== Acetylglycine ==

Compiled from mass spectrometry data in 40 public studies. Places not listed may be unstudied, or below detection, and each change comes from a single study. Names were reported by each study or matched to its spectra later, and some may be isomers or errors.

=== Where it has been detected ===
  blood serum (Homo sapiens): 8 studies
  blood plasma (Homo sapiens): 4 studies
  urine (Homo sapiens): 3 studies
  breast cancer cell lines (Homo sapiens): 2 studies
  kidney cancer cell lines (Homo sapiens): 2 studies
  liver cancer cell lines (Homo sapiens): 2 studies
  prostate cancer cell lines (Homo sapiens): 2 studies
  saliva (Homo sapiens): 2 studies
  liver (Mus musculus): 2 studies
  blood serum (Mus musculus): 2 studies
  blood plasma (Mus musculus): 2 studies
  feces (Mus musculus): 2 studies
  blood plasma (Capra hircus): 1 study
  autonomic ganglia cancer cell lines (Homo sapiens): 1 study
  biliary tract cancer cell lines (Homo sapiens): 1 study
  bone cancer cell lines (Homo sapiens): 1 study
  central nervous system cancer cell lines (Homo sapiens): 1 study
  endometrium cancer cell lines (Homo sapiens): 1 study
  haematopoietic and lymphoid cancer cell lines (Homo sapiens): 1 study
  large intestine cancer cell lines (Homo sapiens): 1 study
  lung cancer cell lines (Homo sapiens): 1 study
  esophagus cancer cell lines (Homo sapiens): 1 study
  ovary cancer cell lines (Homo sapiens): 1 study
  pancreas cancer cell lines (Homo sapiens): 1 study
  pleura cancer cell lines (Homo sapiens): 1 study
  salivary gland cancer cell lines (Homo sapiens): 1 study
  skin cancer cell lines (Homo sapiens): 1 study
  soft tissue cancer cell lines (Homo sapiens): 1 study
  stomach cancer cell lines (Homo sapiens): 1 study
  thyroid cancer cells (Homo sapiens): 1 study
  upper aerodigestive tract cancer cell lines (Homo sapiens): 1 study
  urinary tract cancer cells (Homo sapiens): 1 study
  B-cell ALL cell lines (Homo sapiens): 1 study
  B-cell lymphoma cell lines (Homo sapiens): 1 study
  CML cell lines (Homo sapiens): 1 study
  Ewing sarcoma cell lines (Homo sapiens): 1 study
  T-cell lymphoma cell lines (Homo sapiens): 1 study
  bile duct cancer cell lines (Homo sapiens): 1 study
  chondrosarcoma cell lines (Homo sapiens): 1 study
  colorectal cancer cell lines (Homo sapiens): 1 study
  endometrial cancer cell lines (Homo sapiens): 1 study
  esophageal cancer cell lines (Homo sapiens): 1 study
  giant cell tumor cells (Homo sapiens): 1 study
  glioma cells (Homo sapiens): 1 study
  NSCLC cell lines (Homo sapiens): 1 study
  Burkitt lymphoma cell lines (Homo sapiens): 1 study
  Hodgkin lymphoma cell lines (Homo sapiens): 1 study
  medulloblastoma cell lines (Homo sapiens): 1 study
  melanoma cell lines (Homo sapiens): 1 study
  mesothelioma cell lines (Homo sapiens): 1 study
  multiple myeloma cells (Homo sapiens): 1 study
  neuroblastoma cell lines (Homo sapiens): 1 study
  osteosarcoma cell lines (Homo sapiens): 1 study
  ovarian cancer cell lines (Homo sapiens): 1 study
  pancreatic cancer cell lines (Homo sapiens): 1 study
  cord blood plasma (Homo sapiens): 1 study
  K562 cells (Homo sapiens): 1 study
  HaCaT cells (Homo sapiens): 1 study
  feces (Homo sapiens): 1 study
  cecal contents (Mus musculus): 1 study
  stress erythroid progenitors (Mus musculus): 1 study
  heart ventricle (Mus musculus): 1 study
  skeletal muscle (Mus musculus): 1 study
  subcutaneous adipose tissue (Mus musculus): 1 study
  dorsal root ganglion (Mus musculus): 1 study
  feces (Mus musculus with Limosilactobacillus reuteri): 1 study
  extensor digitorum longus muscle (Mus musculus): 1 study
  soleus muscle (Mus musculus): 1 study
  infected red blood cells (Plasmodium falciparum with Homo sapiens): 1 study
  lung (Rattus norvegicus): 1 study
  cultured cells (Toxoplasma gondii): 1 study

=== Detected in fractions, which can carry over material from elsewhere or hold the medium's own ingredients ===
  reactor water, culture medium (microbial community): 1 study

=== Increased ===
  febrile malaria in transmission season vs asymptomatic infection at end of dry season, in blood plasma of Malian individuals infected with Plasmodium falciparum: 1.5-fold (n=12)
  moderate hyperglycemia (intensive insulin) vs severe hyperglycemia (standard insulin) in streptozotocin diabetes, in kidney cortex of male Sprague Dawley rats: 1.6-fold (n=12)
  24 h fasted vs fed, both saline-treated, in liver of adult male C57BL/6J mice: 1.9-fold (n=4)

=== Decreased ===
  CSF1-Fc vs saline, both after 24 h fast, in liver of adult male C57BL/6J mice: 1.6-fold (n=4)